## LOC100527190 Ribosomal protein L13a in Glycine max

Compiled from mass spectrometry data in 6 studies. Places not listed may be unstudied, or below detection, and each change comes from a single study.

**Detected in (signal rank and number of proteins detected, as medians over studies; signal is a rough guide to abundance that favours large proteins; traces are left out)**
• alternative protein food; #310 of 4300 (1 study)
• seed; #320 of 3500 (1 study)
• radicle; #310 of 3100 (1 study)
• root; #520 of 5500 (1 study)
• tofu; #270 of 1300 (1 study)
• miso (microbial community with Glycine max); #340 of 1200 (1 study)
• tempeh (microbial community with Glycine max); #460 of 1100 (1 study)
• leaf; #1200 of 7200 (1 study)